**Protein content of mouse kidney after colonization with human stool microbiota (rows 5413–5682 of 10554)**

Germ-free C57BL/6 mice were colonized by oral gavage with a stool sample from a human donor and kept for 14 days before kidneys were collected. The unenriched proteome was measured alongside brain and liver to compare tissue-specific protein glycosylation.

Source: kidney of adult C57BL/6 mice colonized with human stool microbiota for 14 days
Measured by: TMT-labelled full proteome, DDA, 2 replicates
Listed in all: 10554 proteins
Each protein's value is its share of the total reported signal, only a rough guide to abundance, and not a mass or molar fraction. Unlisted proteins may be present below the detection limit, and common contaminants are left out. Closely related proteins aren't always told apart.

rank	gene	protein name	amount (ppm)
5413	Eri3	ERI1 exoribonuclease 3	13
5414	Dhcr7	7-dehydrocholesterol reductase	13
5415	Cep97	Centrosomal protein of 97 kDa	13
5416	Slc16a4	Monocarboxylate transporter 5	13
5417	Rdh16	Retinol dehydrogenase 16	13
5418	Ndc1	Nucleoporin NDC1	13
5419	Dmap1	DNA methyltransferase 1-associated protein 1	13
5420	Camlg	Guided entry of tail-anchored proteins factor CAMLG	13
5421	Cdipt	CDP-diacylglycerol--inositol 3-phosphatidyltransferase	13
5422	Ash2l	Set1/Ash2 histone methyltransferase complex subunit ASH2	13
5423	Ints8	Integrator complex subunit 8	13
5424	Abca13	ATP-binding cassette sub-family A member 13	13
5425	Rab31	Ras-related protein Rab-31	13
5426	Crlf3	Cytokine receptor-like factor 3	13
5427	Rps6kc1	Ribosomal protein S6 kinase delta-1	13
5428	Habp2	Factor VII-activating protease	13
5429	Ccdc92	Coiled-coil domain-containing protein 92	13
5430	Cd34	Hematopoietic progenitor cell antigen CD34	13
5431	Camkk1	Calcium/calmodulin-dependent protein kinase kinase 1	13
5432	Ptk7	Inactive tyrosine-protein kinase 7	13
5433	Fbxo4	F-box only protein 4	13
5434	Atat1	Alpha-tubulin N-acetyltransferase 1	13
5435	Zmynd11	Zinc finger MYND domain-containing protein 11	13
5436	Pigk	GPI-anchor transamidase	13
5437	Ppm1k	Protein phosphatase Mn(2+)-dependent 1K	13
5438	Coro6	Coronin-6	13
5439	Selenos	Selenoprotein S	13
5440	Med17	Mediator of RNA polymerase II transcription subunit 17	13
5441	Sgsm1	Small G protein signaling modulator 1	13
5442	Ube2g1	Ubiquitin-conjugating enzyme E2 G1	13
5443	F13b	Coagulation factor XIII B chain	13
5444	Sarg	Specifically androgen-regulated gene protein	13
5445	Adgrl1	Adhesion G protein-coupled receptor L1	13
5446	Ints2	Integrator complex subunit 2	13
5447	Nudt6	Nucleoside diphosphate-linked moiety X motif 6	13
5448	Emsy	BRCA2-interacting transcriptional repressor EMSY	13
5449	Stk11ip	Serine/threonine-protein kinase 11-interacting protein	13
5450	Itpr3	Inositol 1,4,5-trisphosphate-gated calcium channel ITPR3	13
5451	Mapkap1	Target of rapamycin complex 2 subunit MAPKAP1	13
5452	Cd74	H-2 class II histocompatibility antigen gamma chain	13
5453	Ercc2	General transcription and DNA repair factor IIH helicase subunit XPD	13
5454	Ntn4	Netrin-4	13
5455	Slc2a1	Solute carrier family 2, facilitated glucose transporter member 1	13
5456	Ints5	Integrator complex subunit 5	13
5457	Def8	Differentially expressed in FDCP 8	13
5458	Rint1	RAD50-interacting protein 1	13
5459	Stxbp4	Syntaxin-binding protein 4	13
5460	Pphln1	Periphilin-1	13
5461	Fpgs	Folylpolyglutamate synthase, mitochondrial	13
5462	Chchd7	Coiled-coil-helix-coiled-coil-helix domain-containing protein 7	13
5463	Rassf2	Ras association domain-containing protein 2	13
5464	Abcc3	ATP-binding cassette sub-family C member 3	13
5465	Kdm5a	Lysine-specific demethylase 5A	13
5466	Erbb4	Receptor tyrosine-protein kinase erbB-4	13
5467	Kifc3	Kinesin-like protein KIFC3	13
5468	Rab23	Ras-related protein Rab-23	13
5469	Zmym4	Zinc finger MYM-type protein 4	13
5470	Eral1	GTPase Era, mitochondrial	13
5471	Dennd4a	DENN/MADD domain-containing 4A	13
5472	Itga9	Integrin alpha-9	13
5473	Nfrkb	Nuclear factor related to kappa-B-binding protein	13
5474	Ap1m2	AP-1 complex subunit mu-2	13
5475	Kdm6a	Lysine-specific demethylase 6A	13
5476	Nelfe	Negative elongation factor E	13
5477	Chga	Chromogranin-A	13
5478	Rtf2	Replication termination factor 2	13
5479	Cracd	Capping protein-inhibiting regulator of actin dynamics	13
5480	Arap2	Arf-GAP with Rho-GAP domain, ANK repeat and PH domain-containing protein 2	13
5481	Serpina10	Protein Z-dependent protease inhibitor	13
5482	Etnk2	Ethanolamine kinase 2	13
5483	Arhgef40	Rho guanine nucleotide exchange factor 40	13
5484	Casp7	Caspase-7	13
5485	Pgm5	Phosphoglucomutase-like protein 5	13
5486	Mfsd10	Major facilitator superfamily domain-containing protein 10	13
5487	Lipt1	Lipoyl amidotransferase LIPT1, mitochondrial	13
5488	Wdr46	WD repeat-containing protein 46	13
5489	Dync2i1	Cytoplasmic dynein 2 intermediate chain 1	13
5490	Grtp1	Growth hormone-regulated TBC protein 1	13
5491	Padi2	Protein-arginine deiminase type-2	13
5492	Strada	STE20-related kinase adapter protein alpha	12
5493	Nanp	N-acylneuraminate-9-phosphatase	12
5494	Fkbp11	Peptidyl-prolyl cis-trans isomerase FKBP11	12
5495	Trmt2a	tRNA (uracil-5-)-methyltransferase homolog A	12
5496	Riox2	Ribosomal oxygenase 2	12
5497	Rap2c	Ras-related protein Rap-2c	12
5498	Pars2	Probable proline--tRNA ligase, mitochondrial	12
5499	Agpat4	1-acyl-sn-glycerol-3-phosphate acyltransferase delta	12
5500	Fam32a	Protein FAM32A	12
5501	Mib2	E3 ubiquitin-protein ligase MIB2	12
5502	Pdlim4	PDZ and LIM domain protein 4	12
5503	Slit2	Slit homolog 2 protein	12
5504	Nt5c3b	7-methylguanosine phosphate-specific 5'-nucleotidase	12
5505	Fam107a	Actin-associated protein FAM107A	12
5506	Etv6	Transcription factor ETV6	12
5507	Dusp22	Dual specificity protein phosphatase 22	12
5508	Ppp1r18	Phostensin	12
5509	Sigmar1	Sigma non-opioid intracellular receptor 1	12
5510	Dcaf13	DDB1- and CUL4-associated factor 13	12
5511	Rnaseh2b	Ribonuclease H2 subunit B	12
5512	Mettl16	RNA N(6)-adenosine-methyltransferase METTL16	12
5513	Vgf	Neurosecretory protein VGF	12
5514	Cnpy4	Protein canopy homolog 4	12
5515	Szt2	KICSTOR complex protein SZT2	12
5516	Nop16	Nucleolar protein 16	12
5517	Marchf5	E3 ubiquitin-protein ligase MARCHF5	12
5518	Usp48	Ubiquitin carboxyl-terminal hydrolase 48	12
5519	Dffa	DNA fragmentation factor subunit alpha	12
5520	Ksr2	Kinase suppressor of Ras 2	12
5521	Dtd2	D-aminoacyl-tRNA deacylase 2	12
5522	Pithd1	PITH domain-containing protein 1	12
5523	Prkrip1	PRKR-interacting protein 1	12
5524	Cdk17	Cyclin-dependent kinase 17	12
5525	Miga2	Mitoguardin 2	12
5526	Cnksr3	Connector enhancer of kinase suppressor of ras 3	12
5527	Srgap1	SLIT-ROBO Rho GTPase-activating protein 1	12
5528	Pdlim3	PDZ and LIM domain protein 3	12
5529	Cant1	Soluble calcium-activated nucleotidase 1	12
5530	Wdr24	GATOR2 complex protein WDR24	12
5531	Slc14a2	Urea transporter 2	12
5532	Irs2	Insulin receptor substrate 2	12
5533	Ppp4r4	Serine/threonine-protein phosphatase 4 regulatory subunit 4	12
5534	Ttc33	Tetratricopeptide repeat protein 33	12
5535	Kif12	Kinesin-like protein KIF12	12
5536	Mcmbp	Mini-chromosome maintenance complex-binding protein	12
5537	Ddhd1	Phospholipase DDHD1	12
5538	Proc	Vitamin K-dependent protein C	12
5539	Pja1	E3 ubiquitin-protein ligase Praja-1	12
5540	Itga7	Integrin alpha-7	12
5541	Smarcd1	SWI/SNF-related matrix-associated actin-dependent regulator of chromatin subfamily D member 1	12
5542	Cyp2c37	Cytochrome P450 2C37	12
5543	Sh3bp4	SH3 domain-binding protein 4	12
5544	Erg28	Ergosterol biosynthetic protein 28 homolog	12
5545	Hapln2	Hyaluronan and proteoglycan link protein 2	12
5546	Tmem223	Transmembrane protein 223	12
5547	Selenop	Selenoprotein P	12
5548	Ttyh3	Protein tweety homolog 3	12
5549	Gtpbp6	Putative GTP-binding protein 6	12
5550	Tmem192	Transmembrane protein 192	12
5551	Aven	Cell death regulator Aven	12
5552	Ccnh	Cyclin-H	12
5553	Ercc4	DNA repair endonuclease XPF	12
5554	Ciao1	Probable cytosolic iron-sulfur protein assembly protein CIAO1	12
5555	Prickle2	Prickle-like protein 2	12
5556	Fbxo10	F-box only protein 10	12
5557	Ift122	Intraflagellar transport protein 122 homolog	12
5558	Igfals	Insulin-like growth factor-binding protein complex acid labile subunit	12
5559	Jakmip3	Janus kinase and microtubule-interacting protein 3	12
5560	Katnal1	Katanin p60 ATPase-containing subunit A-like 1	12
5561	Nol6	Nucleolar protein 6	12
5562	Sh3pxd2b	SH3 and PX domain-containing protein 2B	12
5563	Tead1	Transcriptional enhancer factor TEF-1	12
5564	Lingo1	Leucine-rich repeat and immunoglobulin-like domain-containing nogo receptor-interacting protein 1	12
5565	Ngp	Neutrophilic granule protein	12
5566	Cyp39a1	24-hydroxycholesterol 7-alpha-hydroxylase	12
5567	Rpe	Ribulose-phosphate 3-epimerase	12
5568	Lman2l	VIP36-like protein	12
5569	Tdrp	Testis development-related protein	12
5570	Cntnap5a	Contactin-associated protein like 5-1	12
5571	Ptp4a2	Protein tyrosine phosphatase type IVA 2	12
5572	Nhlrc3	NHL repeat-containing protein 3	12
5573	Rbpj	Recombining binding protein suppressor of hairless	12
5574	Tmtc4	Protein O-mannosyl-transferase TMTC4	12
5575	Cdkal1	Threonylcarbamoyladenosine tRNA methylthiotransferase	12
5576	P4ha2	Prolyl 4-hydroxylase subunit alpha-2	12
5577	Cdc42ep1	Cdc42 effector protein 1	12
5578	Prcp	Lysosomal Pro-X carboxypeptidase	12
5579	Ranbp9	Ran-binding protein 9	12
5580	Nectin3	Nectin-3	12
5581	Mrpl4	Large ribosomal subunit protein uL4m	12
5582	Kat8	Histone acetyltransferase KAT8	12
5583	Tprg1l	Tumor protein p63-regulated gene 1-like protein	12
5584	Pld2	Phospholipase D2	12
5585	Bysl	Bystin	12
5586	Mrps21	Small ribosomal subunit protein bS21m	12
5587	Nectin2	Nectin-2	12
5588	Slc19a3	Thiamine transporter 2	12
5589	Grik3	Glutamate receptor ionotropic, kainate 3	12
5590	Zswim8	Zinc finger SWIM domain-containing protein 8	12
5591	Cyp2b23	Cytochrome P450	12
5592	Thoc6	THO complex subunit 6 homolog	12
5593	Slc39a11	Zinc transporter ZIP11	12
5594	Chn1	N-chimaerin	12
5595	Ube2h	Ubiquitin-conjugating enzyme E2 H	12
5596	Rasa2	Ras GTPase-activating protein 2	12
5597	Sike1	Suppressor of IKBKE 1	12
5598	Ythdf1	YTH domain-containing family protein 1	12
5599	Cpt1c	Palmitoyl thioesterase CPT1C	12
5600	Rfc1	Replication factor C subunit 1	12
5601	Fyb1	FYN-binding protein 1	12
5602	Nova2	RNA-binding protein Nova-2	12
5603	Nr2f1	COUP transcription factor 1	12
5604	Gigyf1	GRB10-interacting GYF protein 1	12
5605	Zfand1	AN1-type zinc finger protein 1	12
5606	Cav2	Caveolin-2	12
5607	Pomt1	Protein O-mannosyl-transferase 1	12
5608	Eif4e2	Eukaryotic translation initiation factor 4E type 2	12
5609	Brpf1	Peregrin	12
5610	Ptar1	Protein prenyltransferase alpha subunit repeat-containing 1	12
5611	Slc30a6	Zinc transporter 6	12
5612	Sh3gl3	Endophilin-A3	12
5613	Rcc1l	RCC1-like G exchanging factor-like protein	12
5614	Arhgap6	Rho GTPase-activating protein 6	12
5615	Nsrp1	Nuclear speckle splicing regulatory protein 1	12
5616	Hmox1	Heme oxygenase 1	12
5617	Spg21	Maspardin	12
5618	Cggbp1	CGG triplet repeat-binding protein 1	12
5619	Mre11	Double-strand break repair protein MRE11	12
5620	Accs	1-aminocyclopropane-1-carboxylate synthase-like protein 1	12
5621	Wdr45b	WD repeat domain phosphoinositide-interacting protein 3	12
5622	Cela2a	Chymotrypsin-like elastase family member 2A	12
5623	Smg7	Nonsense-mediated mRNA decay factor SMG7	12
5624	Gtf2a2	Transcription initiation factor IIA subunit 2	12
5625	Smpd1	Sphingomyelin phosphodiesterase	12
5626	Phkg2	Phosphorylase b kinase gamma catalytic chain, liver/testis isoform	12
5627	Clip4	CAP-Gly domain-containing linker protein 4	12
5628	Bloc1s2	Biogenesis of lysosome-related organelles complex 1 subunit 2	12
5629	Clcn2	Chloride channel protein 2	12
5630	Mrc2	C-type mannose receptor 2	12
5631	Nek4	Serine/threonine-protein kinase Nek4	12
5632	Dmac1	Distal membrane-arm assembly complex protein 1	12
5633	Rab6b	Ras-related protein Rab-6B	12
5634	Entpd1	Ectonucleoside triphosphate diphosphohydrolase 1	12
5635	Nags	N-acetylglutamate synthase, mitochondrial	12
5636	Ccdc85c	Coiled-coil domain-containing protein 85C	12
5637	Borcs5	BLOC-1-related complex subunit 5	12
5638	Tnpo2	Transportin-2	12
5639	Mrps18b	Small ribosomal subunit protein mS40	12
5640	Cdc27	Cell division cycle protein 27 homolog	12
5641	Abcc8	ATP-binding cassette, sub-family C (CFTR/MRP), member 8	12
5642	Arhgap25	Rho GTPase-activating protein 25	12
5643	Mdm1	Nuclear protein MDM1	12
5644	Dnajc21	DnaJ homolog subfamily C member 21	12
5645	Ibtk	Inhibitor of Bruton tyrosine kinase	12
5646	Slc35d1	Nucleotide sugar transporter SLC35D1	12
5647	Snx19	Sorting nexin-19	12
5648	Cacna1c	Voltage-dependent L-type calcium channel subunit alpha-1C	12
5649	Plxna2	Plexin-A2	12
5650	Fbxo38	F-box only protein 38	12
5651	Cers5	Ceramide synthase 5	12
5652	Scaf4	SR-related and CTD-associated factor 4	12
5653	Kti12	Protein KTI12 homolog	12
5654	Mbd3	Methyl-CpG-binding domain protein 3	12
5655	Mup17	Major urinary protein 17	12
5656	Scgb1a1	Uteroglobin	12
5657	St6galnac2	Alpha-N-acetylgalactosaminide alpha-2,6-sialyltransferase 2	12
5658	Notch2	Neurogenic locus notch homolog protein 2	12
5659	Ssu72	RNA polymerase II subunit A C-terminal domain phosphatase SSU72	12
5660	Cactin	Splicing factor Cactin	12
5661	Rbm12b1	RNA-binding protein 12B-A	12
5662	Akt1s1	Proline-rich AKT1 substrate 1	12
5663	Usp40	Ubiquitin carboxyl-terminal hydrolase 40	12
5664	Polr2h	DNA-directed RNA polymerases I, II, and III subunit RPABC3	12
5665	Nol9	Polynucleotide 5'-hydroxyl-kinase NOL9	12
5666	Pttg1ip	Pituitary tumor-transforming gene 1 protein-interacting protein	12
5667	Tnfrsf21	Tumor necrosis factor receptor superfamily member 21	12
5668	Rpl22l1	Ribosomal protein eL22-like 1	12
5669	Dut	Deoxyuridine 5'-triphosphate nucleotidohydrolase	12
5670	Ighv4-1	Immunoglobulin heavy variable 4-1	12
5671	Dnajc28	DnaJ homolog subfamily C member 28	12
5672	Dtnbp1	Dysbindin	12
5673	Cnot6l	CCR4-NOT transcription complex subunit 6-like	11
5674	Anapc4	Anaphase-promoting complex subunit 4	11
5675	Rrp1	Ribosomal RNA processing protein 1 homolog A	11
5676	Mob3b	MOB kinase activator 3B	11
5677	Pde3b	cGMP-inhibited 3',5'-cyclic phosphodiesterase 3B	11
5678	Wdr36	WD repeat domain 36	11
5679	Rb1	Retinoblastoma-associated protein	11
5680	Dnaaf5	Dynein axonemal assembly factor 5	11
5681	Rimbp2	RIMS-binding protein 2	11
5682	Arhgef10	Rho guanine nucleotide exchange factor 10	11